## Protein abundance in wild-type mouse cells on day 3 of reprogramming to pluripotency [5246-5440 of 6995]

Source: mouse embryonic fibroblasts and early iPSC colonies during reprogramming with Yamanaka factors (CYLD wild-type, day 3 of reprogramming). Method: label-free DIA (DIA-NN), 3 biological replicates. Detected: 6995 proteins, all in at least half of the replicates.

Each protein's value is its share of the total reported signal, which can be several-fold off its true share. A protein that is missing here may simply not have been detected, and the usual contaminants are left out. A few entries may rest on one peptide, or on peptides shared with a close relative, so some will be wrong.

5246. Uncharacterized protein KIAA1143 homolog (Q8K039) [13 ppm]
5247. Usp16 [Q99LG0] [13 ppm]
5248. Pcdhgc3 [Q91XX1] [12 ppm]
5249. Fut11 [Q8BHC9] [12 ppm]
5250. Msh3 [P13705] [12 ppm]
5251. Chmp7 [Q8R1T1] [12 ppm]
5252. Actg1/Actg2/Acta1/… [P63260] [12 ppm]
5253. Mettl5 [Q8K1A0] [12 ppm]
5254. Ophn1 [Q99J31] [12 ppm]
5255. Gm14295 [A2ARW8] [12 ppm]
5256. Gpr180 [Q8BPS4] [12 ppm]
5257. Ntan1 [Q64311] [12 ppm]
5258. Med11 [Q9D8C6] [12 ppm]
5259. Dag1 [Q62165] [12 ppm]
5260. Extl3 [Q9WVL6] [12 ppm]
5261. Atp8b2 [P98199] [12 ppm]
5262. Map7d2 [A2AG50] [12 ppm]
5263. Bend3 [Q6PAL0] [12 ppm]
5264. Tasor [Q69ZR9] [12 ppm]
5265. F13a1 [Q8BH61] [12 ppm]
5266. Nagpa [Q8BJ48] [12 ppm]
5267. B3galnt1 [Q920V1] [12 ppm]
5268. Agap3 [Q8VHH5] [12 ppm]
5269. Fam76a [Q922G2] [12 ppm]
5270. Rmdn3 [Q3UJU9] [12 ppm]
5271. Slfn9 [B1ARD6] [12 ppm]
5272. Hgh1 [Q8C3I8] [12 ppm]
5273. Grk2 [Q99MK8] [12 ppm]
5274. Hmgcl [P38060] [12 ppm]
5275. Fyttd1 [Q91Z49] [12 ppm]
5276. Acp2 [P24638] [12 ppm]
5277. Ttc19 [Q8CC21] [12 ppm]
5278. Ankrd50 [A6H6J9] [12 ppm]
5279. Bcl7c [O08664] [12 ppm]
5280. Kin [Q8K339] [12 ppm]
5281. Lmo4 [P61969] [12 ppm]
5282. Angptl2 [Q9R045] [12 ppm]
5283. Mid1 [O70583] [12 ppm]
5284. Lamtor5 [Q9D1L9] [12 ppm]
5285. Metap1d [Q9CPW9] [12 ppm]
5286. Slc25a25 [A2ASZ8] [12 ppm]
5287. Nkx2-8 [O70584] [12 ppm]
5288. Hira [Q61666] [12 ppm]
5289. Uvrag [Q8K245] [12 ppm]
5290. Lmbrd1 [Q8K0B2] [12 ppm]
5291. St6galnac4 [Q9R2B6] [12 ppm]
5292. Cobl [Q5NBX1] [12 ppm]
5293. Smap2 [Q7TN29] [12 ppm]
5294. Lrrc8d [Q8BGR2] [12 ppm]
5295. Prkag2 [Q91WG5] [12 ppm]
5296. Coa6 [Q8BGD8] [12 ppm]
5297. Cnot7 [Q60809] [12 ppm]
5298. Sash1 [P59808] [12 ppm]
5299. Neurl4 [Q5NCX5] [12 ppm]
5300. Saraf [Q8R3Q0] [12 ppm]
5301. Espl1 [P60330] [12 ppm]
5302. Atf1 [P81269] [12 ppm]
5303. Smg6 [P61406] [12 ppm]
5304. Dennd2a [Q8C4S8] [12 ppm]
5305. Msl1 [Q6PDM1] [12 ppm]
5306. Mcfd2 [Q8K5B2] [12 ppm]
5307. Tomm5 [B1AXP6] [12 ppm]
5308. Kif16b [B1AVY7] [12 ppm]
5309. Scaf1 [Q5U4C3] [12 ppm]
5310. Tmem238 [A9JSM3] [12 ppm]
5311. Dynll2 [Q9D0M5] [12 ppm]
5312. Pten [O08586] [12 ppm]
5313. Cadm4 [Q8R464] [12 ppm]
5314. Tprkb [Q8QZZ7] [12 ppm]
5315. Gkap1 [Q9JMB0] [12 ppm]
5316. Aldh6a1 [Q9EQ20] [12 ppm]
5317. Tacc3 [Q9JJ11] [12 ppm]
5318. Mrfap1 [Q9CQL7] [12 ppm]
5319. Chml [Q9QZD5] [12 ppm]
5320. Mterf4 [Q8BVN4] [12 ppm]
5321. Hint3 [Q9CPS6] [12 ppm]
5322. Pnpla6 [Q3TRM4] [12 ppm]
5323. Stx6 [Q9JKK1] [12 ppm]
5324. Golga1 [Q9CW79] [12 ppm]
5325. Il6st [Q00560] [12 ppm]
5326. Paxbp1 [P58501] [12 ppm]
5327. Bphl [Q8R164] [12 ppm]
5328. Prkag1 [O54950] [12 ppm]
5329. Wdr41 [Q3UDP0] [12 ppm]
5330. Fbxo6 [Q9QZN4] [12 ppm]
5331. Gtf2h1 [Q9DBA9] [12 ppm]
5332. Mtf2 [Q02395] [12 ppm]
5333. Nsmce1 [Q9D720] [12 ppm]
5334. Or4k37 [Q7TQY2] [12 ppm]
5335. Osbpl5 [Q9ER64] [12 ppm]
5336. Rnaset2a/Rnaset2b [C0HKG5] [12 ppm]
5337. Smtn [Q921U8] [12 ppm]
5338. Prpf18 [Q8BM39] [12 ppm]
5339. Zfp825 [A0A1Y7VK00] [12 ppm]
5340. Kiaa2013 [Q91X21] [12 ppm]
5341. Tmem63a [Q91YT8] [12 ppm]
5342. Jmjd8 [Q3TA59] [12 ppm]
5343. Tnfaip1 [O70479] [12 ppm]
5344. Wfs1 [P56695] [12 ppm]
5345. Pea15 [Q62048] [12 ppm]
5346. Grem1/Grem2 [O70326] [12 ppm]
5347. Tbc1d20 [Q9D9I4] [12 ppm]
5348. Haus4 [Q8BFT2] [12 ppm]
5349. Zbtb21 [E9Q444] [12 ppm]
5350. Shq1 [Q7TMX5] [12 ppm]
5351. Gm5592 [Q3V0A6] [12 ppm]
5352. Cd248 [Q91V98] [12 ppm]
5353. Tinf2 [Q9QXG9] [12 ppm]
5354. Dnm3 [Q8BZ98] [12 ppm]
5355. Midn [Q3TPJ7] [12 ppm]
5356. Pigg [D3Z3Y1] [12 ppm]
5357. Selenot [P62342] [12 ppm]
5358. Wwp2 [Q9DBH0] [12 ppm]
5359. Rlim [Q9WTV7] [12 ppm]
5360. Cactin [Q9CS00] [12 ppm]
5361. Stard3 [Q61542] [12 ppm]
5362. Dock6 [Q8VDR9] [12 ppm]
5363. Elf2 [Q9JHC9] [12 ppm]
5364. Atox1 [O08997] [12 ppm]
5365. Nab2 [Q61127] [12 ppm]
5366. Dnmt3b [O88509] [12 ppm]
5367. Myo9a [Q8C170] [12 ppm]
5368. Mid1ip1 [Q9CQ20] [12 ppm]
5369. Mkrn2 [Q9ERV1] [12 ppm]
5370. C2cd2 [E9Q3C1] [12 ppm]
5371. Tceanc2 [Q8R2M0] [12 ppm]
5372. Ica1 [P97411] [12 ppm]
5373. Akt3 [Q9WUA6] [12 ppm]
5374. Ppm1l [Q8BHN0] [12 ppm]
5375. Leng1 [Q9DB98] [12 ppm]
5376. Pex3 [Q9QXY9] [12 ppm]
5377. Cog2 [Q921L5] [12 ppm]
5378. Eif2d [Q61211] [12 ppm]
5379. Col18a1 [P39061] [12 ppm]
5380. Tmem167a [Q9CR64] [12 ppm]
5381. Ldlrap1 [Q8C142] [12 ppm]
5382. Ndufb1 [P0DN34] [12 ppm]
5383. Mrpl19 [Q9D338] [12 ppm]
5384. Wipi1 [Q8R3E3] [12 ppm]
5385. Efnb1 [P52795] [12 ppm]
5386. Atp13a3 [Q5XF89] [12 ppm]
5387. Cwf19l2 [Q8BG79] [12 ppm]
5388. Mpc2 [Q9D023] [11 ppm]
5389. Zfp91 [Q62511] [11 ppm]
5390. Taf6l [Q8R2K4] [11 ppm]
5391. Pimreg [Q8BFY7] [11 ppm]
5392. Arid5b [Q8BM75] [11 ppm]
5393. Dhx32 [Q8BZS9] [11 ppm]
5394. Fcsk [Q7TMC8] [11 ppm]
5395. Vezf1 [Q5SXC4] [11 ppm]
5396. Trappc9 [Q3U0M1] [11 ppm]
5397. Kif14 [L0N7N1] [11 ppm]
5398. Thap12 [Q9CUX1] [11 ppm]
5399. Wdr35 [Q8BND3] [11 ppm]
5400. Pias4 [Q9JM05] [11 ppm]
5401. Dnaja4 [Q9JMC3] [11 ppm]
5402. Plaat3 [Q8R3U1] [11 ppm]
5403. Klc4 [Q9DBS5] [11 ppm]
5404. Vrk2 [Q8BN21] [11 ppm]
5405. Fam20b [Q8VCS3] [11 ppm]
5406. Il1rn [P25085] [11 ppm]
5407. Gpr107 [Q8BUV8] [11 ppm]
5408. Syngr2 [O55101] [11 ppm]
5409. Ttc7a [Q8BGB2] [11 ppm]
5410. Nanp [Q9CPT3] [11 ppm]
5411. Vps37a [Q8CHS8] [11 ppm]
5412. Ubxn6 [Q99PL6] [11 ppm]
5413. Alg1 [Q921Q3] [11 ppm]
5414. Vmn1r193 [I7HIK1] [11 ppm]
5415. Nr2f2 [P43135] [11 ppm]
5416. Ap1ar [E9PYF7] [11 ppm]
5417. Extl2 [Q9ES89] [11 ppm]
5418. Ttc39c [Q8VE09] [11 ppm]
5419. Mpi [Q924M7] [11 ppm]
5420. Osbpl1a [Q91XL9] [11 ppm]
5421. Tmppe [D3Z286] [11 ppm]
5422. Marcksl1 [P28667] [11 ppm]
5423. Slc7a6 [Q8BGK6] [11 ppm]
5424. Rabl3 [Q9D4V7] [11 ppm]
5425. Znf182 [Q6P560] [11 ppm]
5426. Snx18 [Q91ZR2] [11 ppm]
5427. Plxdc2 [Q9DC11] [11 ppm]
5428. Gulp1 [Q8K2A1] [11 ppm]
5429. Ankhd1 [E9PUR0] [11 ppm]
5430. Cenpu [Q8C4M7] [11 ppm]
5431. Rab3il1 [Q8VDV3] [11 ppm]
5432. Znhit3 [Q9CQK1] [11 ppm]
5433. Tchh [A0A0B4J1F9] [11 ppm]
5434. Erbb2 [P70424] [11 ppm]
5435. Usp3 [Q91W36] [11 ppm]
5436. Rchy1 [Q9CR50] [11 ppm]
5437. Otud5 [Q3U2S4] [11 ppm]
5438. Tmem101 [Q91VP7] [11 ppm]
5439. Aebp2 [Q9Z248] [11 ppm]
5440. Mvb12a [Q78HU3] [11 ppm]